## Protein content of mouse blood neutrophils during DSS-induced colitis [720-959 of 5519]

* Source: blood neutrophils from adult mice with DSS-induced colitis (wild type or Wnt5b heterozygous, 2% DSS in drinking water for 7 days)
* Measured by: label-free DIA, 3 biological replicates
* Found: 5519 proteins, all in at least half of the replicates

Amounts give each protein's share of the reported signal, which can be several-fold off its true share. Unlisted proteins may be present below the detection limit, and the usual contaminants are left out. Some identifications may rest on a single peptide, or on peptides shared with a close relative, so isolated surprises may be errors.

gene,description,abundance (ppm),found in
Ak2,"Adenylate kinase 2, mitochondrial",170,3/3
Nedd8,Ubiquitin-like protein NEDD8,170,3/3
Stom,Stomatin,170,3/3
Vps4b,Vacuolar protein sorting-associated protein 4B,170,3/3
Phb2,Prohibitin-2,170,3/3
Fen1,Flap endonuclease 1,170,3/3
Psmb3,Proteasome subunit beta type-3,170,3/3
Ppp1r12a,Protein phosphatase 1 regulatory subunit 12A,170,3/3
Hprt1,Hypoxanthine-guanine phosphoribosyltransferase,170,3/3
Ruvbl2,RuvB-like 2,170,3/3
Gpd2,"Glycerol-3-phosphate dehydrogenase, mitochondrial",170,3/3
Ranbp1,Ran-specific GTPase-activating protein,170,3/3
Ap2a1,AP-2 complex subunit alpha-1,170,3/3
Nme1,Nucleoside diphosphate kinase A,170,3/3
Naa35,"N-alpha-acetyltransferase 35, NatC auxiliary subunit",170,3/3
Idh2,"Isocitrate dehydrogenase [NADP], mitochondrial",170,3/3
Mical1,[F-actin]-monooxygenase MICAL1,170,3/3
Txnrd1,"Thioredoxin reductase 1, cytoplasmic",170,3/3
Atp6v1g1,V-type proton ATPase subunit G 1,170,3/3
Far1,Fatty acyl-CoA reductase 1,170,3/3
Agps,"Alkyldihydroxyacetonephosphate synthase, peroxisomal",170,3/3
Pdha1,"Pyruvate dehydrogenase E1 component subunit alpha, somatic form, mitochondrial",170,3/3
Mettl2,tRNA N(3)-cytidine methyltransferase METTL2,170,3/3
Ube2m,NEDD8-conjugating enzyme Ubc12,170,3/3
Dhrs7,Dehydrogenase/reductase SDR family member 7,160,3/3
Crispld2,Cysteine-rich secretory protein LCCL domain-containing 2,160,3/3
Lars1,"Leucine--tRNA ligase, cytoplasmic",160,3/3
Creg1,Protein CREG1,160,3/3
Rbm39,RNA-binding protein 39,160,3/3
Ugp2,UTP--glucose-1-phosphate uridylyltransferase,160,3/3
Zmpste24,CAAX prenyl protease 1 homolog,160,3/3
Crlf3,Cytokine receptor-like factor 3,160,3/3
Ppp3cb,Serine/threonine-protein phosphatase 2B catalytic subunit beta isoform,160,3/3
Sf1,Splicing factor 1,160,3/3
Rflnb,Refilin-B,160,3/3
Rpl38,Large ribosomal subunit protein eL38,160,3/3
Sugt1,Protein SGT1 homolog,160,3/3
Eloc,Elongin-C,160,3/3
Acp1,Low molecular weight phosphotyrosine protein phosphatase,160,3/3
Ybx1,Y-box-binding protein 1,160,3/3
Txnl1,Thioredoxin-like protein 1,160,3/3
Eif3b,Eukaryotic translation initiation factor 3 subunit B,160,3/3
Naca,"Nascent polypeptide-associated complex subunit alpha, muscle-specific form",160,3/3
Ampd2,AMP deaminase 2,160,3/3
Tmsb10,Thymosin beta-10,160,3/3
Atp5f1c,"ATP synthase F(1) complex subunit gamma, mitochondrial",160,3/3
Add1,Alpha-adducin,160,3/3
Gusb,Beta-glucuronidase,160,3/3
Mta2,Metastasis-associated protein MTA2,160,3/3
Sap18,Histone deacetylase complex subunit SAP18,160,3/3
Tbcb,Tubulin-folding cofactor B,160,3/3
Psmb10,Proteasome subunit beta type-10,160,3/3
Tcea1,Transcription elongation factor A protein 1,160,3/3
Neu1,Sialidase-1,160,3/3
Stfa2,Stefin-2,160,3/3
Cpsf6,Cleavage and polyadenylation specificity factor subunit 6,160,3/3
Atp2a2,Sarcoplasmic/endoplasmic reticulum calcium ATPase 2,160,3/3
Ikzf1,DNA-binding protein Ikaros,160,3/3
Fam107b,Protein FAM107B,160,3/3
Phb1,Prohibitin 1,160,3/3
Gars1,Glycine--tRNA ligase,160,3/3
U2af2,Splicing factor U2AF 65 kDa subunit,160,3/3
Nkg7,Protein NKG7,160,3/3
Mthfd1,"C-1-tetrahydrofolate synthase, cytoplasmic",160,3/3
Ifitm3,Interferon-induced transmembrane protein 3,160,3/3
Slc27a4,Long-chain fatty acid transport protein 4,160,3/3
Lmnb2,Lamin-B2,150,3/3
Stk4,Serine/threonine-protein kinase 4,150,3/3
Thrap3,Thyroid hormone receptor-associated protein 3,150,3/3
Arf4,ADP-ribosylation factor 4,150,3/3
Snrpg,Small nuclear ribonucleoprotein G,150,3/3
Cdv3,Protein CDV3,150,3/3
Srrt,Serrate RNA effector molecule homolog,150,3/3
Sorl1,Sortilin-related receptor,150,3/3
Eprs1,Bifunctional glutamate/proline--tRNA ligase,150,3/3
Nmes1,Normal mucosa of esophagus-specific gene 1 protein,150,3/3
Fam243,Uncharacterized protein C21orf140 homolog,150,3/3
Snrpa1,U2 small nuclear ribonucleoprotein A',150,3/3
Pafah1b1,Platelet-activating factor acetylhydrolase IB subunit beta,150,3/3
Etfa,"Electron transfer flavoprotein subunit alpha, mitochondrial",150,3/3
Mapk13,Mitogen-activated protein kinase 13,150,3/3
Dock2,Dedicator of cytokinesis protein 2,150,3/3
Gpsm3,G-protein-signaling modulator 3,150,3/3
Pirb,Paired immunoglobulin-like receptor B,150,3/3
Adam8,Disintegrin and metalloproteinase domain-containing protein 8,150,3/3
Gsdme,Gasdermin-E,150,3/3
Mapk14,Mitogen-activated protein kinase 14,150,3/3
Hdgfl2,Hepatoma-derived growth factor-related protein 2,150,3/3
Tpd52,Tumor protein D52,150,3/3
Hnrnpul1,Heterogeneous nuclear ribonucleoprotein U-like protein 1,150,3/3
Bzw1,eIF5-mimic protein 2,150,3/3
Hmgb3,High mobility group protein B3,150,3/3
Mcm3,DNA replication licensing factor MCM3,150,3/3
Rps29,Small ribosomal subunit protein uS14,150,3/3
Npc2,NPC intracellular cholesterol transporter 2,150,3/3
Nap1l4,Nucleosome assembly protein 1-like 4,150,3/3
Acot7,Cytosolic acyl coenzyme A thioester hydrolase,150,3/3
Hnrnpa0,Heterogeneous nuclear ribonucleoprotein A0,150,3/3
Eif3a,Eukaryotic translation initiation factor 3 subunit A,150,3/3
Ppp3ca,Protein phosphatase 3 catalytic subunit alpha,150,3/3
H6pd,GDH/6PGL endoplasmic bifunctional protein,150,3/3
Ap2a2,AP-2 complex subunit alpha-2,150,3/3
Eif3g,Eukaryotic translation initiation factor 3 subunit G,150,3/3
Dock8,Dedicator of cytokinesis protein 8,150,3/3
Psmb4,Proteasome subunit beta type-4,150,3/3
Uba2,SUMO-activating enzyme subunit 2,150,3/3
Rrm1,Ribonucleoside-diphosphate reductase large subunit,150,3/3
Septin9,Septin-9,150,3/3
Casp7,Caspase-7,150,3/3
Ap1m1,AP-1 complex subunit mu-1,150,3/3
Etfb,Electron transfer flavoprotein subunit beta,150,3/3
Prep,Prolyl endopeptidase,150,3/3
Ptpn18,Tyrosine-protein phosphatase non-receptor type 18,150,3/3
Pacsin2,Protein kinase C and casein kinase substrate in neurons protein 2,150,3/3
Vapa,Vesicle-associated membrane protein-associated protein A,150,3/3
Arhgef6,Rho guanine nucleotide exchange factor 6,150,3/3
Nsfl1c,NSFL1 cofactor p47,150,3/3
Nt5c,"5'(3')-deoxyribonucleotidase, cytosolic type",150,3/3
Flii,Protein flightless-1 homolog,150,3/3
Gng12,Guanine nucleotide-binding protein G(I)/G(S)/G(O) subunit gamma-12,150,3/3
Sub1,Activated RNA polymerase II transcriptional coactivator p15,140,3/3
Fdps,Farnesyl pyrophosphate synthase,140,3/3
Limd2,LIM domain-containing protein 2,140,3/3
Snrnp200,U5 small nuclear ribonucleoprotein 200 kDa helicase,140,3/3
Spn,Leukosialin,140,3/3
Arf5,ADP-ribosylation factor 5,140,3/3
Cd63,CD63 antigen,140,3/3
Hdac1,Histone deacetylase 1,140,3/3
Litaf,Lipopolysaccharide-induced tumor necrosis factor-alpha factor homolog,140,3/3
Idh3a,"Isocitrate dehydrogenase [NAD] subunit alpha, mitochondrial",140,3/3
Khdrbs1,"KH domain-containing, RNA-binding, signal transduction-associated protein 1",140,3/3
Nadk,NAD kinase,140,3/3
Git2,ARF GTPase-activating protein GIT2,140,3/3
Lypla2,Acyl-protein thioesterase 2,140,3/3
Rab14,Ras-related protein Rab-14,140,3/3
Ssb,Lupus La protein homolog,140,3/3
Pstpip1,Proline-serine-threonine phosphatase-interacting protein 1,140,3/3
Uggt1,UDP-glucose:glycoprotein glucosyltransferase 1,140,3/3
Rcc1,Regulator of chromosome condensation,140,3/3
Palm,Paralemmin-1,140,3/3
Csk,Tyrosine-protein kinase CSK,140,3/3
Dync1h1,Cytoplasmic dynein 1 heavy chain 1,140,3/3
Gart,Trifunctional purine biosynthetic protein adenosine-3,140,3/3
Phospho1,Phosphoethanolamine/phosphocholine phosphatase,140,3/3
Arsb,Arylsulfatase B,140,3/3
Atg3,Ubiquitin-like-conjugating enzyme ATG3,140,3/3
Mmp25,Matrix metalloproteinase-25,140,3/3
Ctbp2,C-terminal-binding protein 2,140,3/3
Ifitm2,Interferon-induced transmembrane protein 2,140,3/3
Magoh,Protein mago nashi homolog,140,3/3
Stat1,Signal transducer and activator of transcription 1,140,3/3
Trappc3,Trafficking protein particle complex subunit 3,140,3/3
Rcsd1,CapZ-interacting protein,140,3/3
Snx18,Sorting nexin-18,140,3/3
F13a1,Coagulation factor XIII A chain,140,3/3
Sipa1,Signal-induced proliferation-associated protein 1,140,3/3
Psmc6,26S proteasome regulatory subunit 10B,140,3/3
Arhgap15,Rho GTPase-activating protein 15,140,3/3
Ddx39a,ATP-dependent RNA helicase DDX39A,140,3/3
Dctn2,Dynactin subunit 2,140,3/3
Ddx6,Probable ATP-dependent RNA helicase DDX6,140,3/3
Rpl35a,Large ribosomal subunit protein eL33,140,3/3
Sh3kbp1,SH3 domain-containing kinase-binding protein 1,140,3/3
Copb2,Coatomer subunit beta',140,3/3
Prps1,Ribose-phosphate pyrophosphokinase 1,140,3/3
Ola1,Obg-like ATPase 1,140,3/3
Lsm8,U6 snRNA-associated Sm-like protein LSm8,140,3/3
Smc4,Structural maintenance of chromosomes protein 4,140,3/3
Rars1,"Arginine--tRNA ligase, cytoplasmic",140,3/3
Psmc1,26S proteasome regulatory subunit 4,140,3/3
Stim1,Stromal interaction molecule 1,140,3/3
Eif6,Eukaryotic translation initiation factor 6,140,3/3
Arih1,E3 ubiquitin-protein ligase ARIH1,140,3/3
Hnrnpdl,Heterogeneous nuclear ribonucleoprotein D-like,140,3/3
Aifm1,"Apoptosis-inducing factor 1, mitochondrial",140,3/3
Rad23b,UV excision repair protein RAD23 homolog B,140,3/3
Snx3,Sorting nexin-3,140,3/3
Hpcal1,Hippocalcin-like protein 1,140,3/3
Psme3,Proteasome activator complex subunit 3,140,3/3
Gstm3,Glutathione S-transferase Mu 3,140,2/3
Eif3h,Eukaryotic translation initiation factor 3 subunit H,140,3/3
Mbnl1,Muscleblind-like protein 1,140,3/3
Spcs2,Signal peptidase complex subunit 2,140,3/3
Dlat,"Dihydrolipoyllysine-residue acetyltransferase component of pyruvate dehydrogenase complex, mitochondrial",140,3/3
Tpp2,Tripeptidyl-peptidase 2,130,3/3
Ube2k,Ubiquitin-conjugating enzyme E2 K,130,3/3
Marcksl1,MARCKS-related protein,130,3/3
Aldh9a1,4-trimethylaminobutyraldehyde dehydrogenase,130,3/3
Sumo3,Small ubiquitin-related modifier 3,130,3/3
Hars1,"Histidine--tRNA ligase, cytoplasmic",130,3/3
Sf3b1,Splicing factor 3B subunit 1,130,3/3
Atxn10,Ataxin-10,130,3/3
Ppid,Peptidyl-prolyl cis-trans isomerase D,130,3/3
Fip1l1,Pre-mRNA 3'-end-processing factor FIP1,130,3/3
Pag1,Phosphoprotein associated with glycosphingolipid-enriched microdomains 1,130,3/3
Tuba3a,Tubulin alpha-3 chain,130,3/3
Rpl36a,Large ribosomal subunit protein eL42,130,3/3
Vdac1,Non-selective voltage-gated ion channel VDAC1,130,3/3
Skp1,S-phase kinase-associated protein 1,130,3/3
Lman2,Vesicular integral-membrane protein VIP36,130,3/3
Plekho2,Pleckstrin homology domain-containing family O member 2,130,3/3
Rgs19,Regulator of G-protein signaling 19,130,3/3
Tapbp,Tapasin,130,3/3
Prdx2,Peroxiredoxin-2,130,3/3
Adprh,ADP-ribosylhydrolase ARH1,130,3/3
Serbp1,SERPINE1 mRNA-binding protein 1,130,3/3
Vps26b,Vacuolar protein sorting-associated protein 26B,130,3/3
Hadha,"Trifunctional enzyme subunit alpha, mitochondrial",130,3/3
Mcm5,DNA replication licensing factor MCM5,130,3/3
Fh,"Fumarate hydratase, mitochondrial",130,3/3
Ruvbl1,RuvB-like 1,130,3/3
Snu13,NHP2-like protein 1,130,3/3
Wdr76,WD repeat-containing protein 76,130,3/3
Chil4,Chitinase-like protein 4,130,3/3
Rtn3,Reticulon-3,130,3/3
B4galnt1,"Beta-1,4 N-acetylgalactosaminyltransferase 1",130,3/3
Anp32e,Acidic leucine-rich nuclear phosphoprotein 32 family member E,130,3/3
Cd300lf,CMRF35-like molecule 1,130,3/3
Lilrb4a,Leukocyte immunoglobulin-like receptor subfamily B member 4A,130,3/3
Rab8a,Ras-related protein Rab-8A,130,3/3
Eif3l,Eukaryotic translation initiation factor 3 subunit L,130,3/3
Casp3,Caspase-3,130,3/3
Sec31a,Protein transport protein Sec31A,130,3/3
Nck1,SH2/SH3 adapter protein Nck1,130,3/3
Psmb9,Proteasome subunit beta type-9,130,3/3
Vrk1,Serine/threonine-protein kinase VRK1,130,3/3
Eif2s2,Eukaryotic translation initiation factor 2 subunit 2,130,3/3
Mlec,Malectin,130,3/3
Lima1,LIM domain and actin-binding protein 1,130,3/3
Apmap,Adipocyte plasma membrane-associated protein,130,3/3
Cfp,Properdin,130,3/3
Ly6g,Lymphocyte antigen 6G,130,3/3
Asah1,Acid ceramidase,130,3/3
Eif3c,Eukaryotic translation initiation factor 3 subunit C,130,3/3
Plaur,Urokinase plasminogen activator surface receptor,130,3/3
Slc25a11,Mitochondrial 2-oxoglutarate/malate carrier protein,130,3/3
Pitpna,Phosphatidylinositol transfer protein alpha isoform,130,3/3
Copb1,Coatomer subunit beta,130,3/3
Bcat2,"Branched-chain-amino-acid aminotransferase, mitochondrial",130,3/3
Bub3,Mitotic checkpoint protein BUB3,130,3/3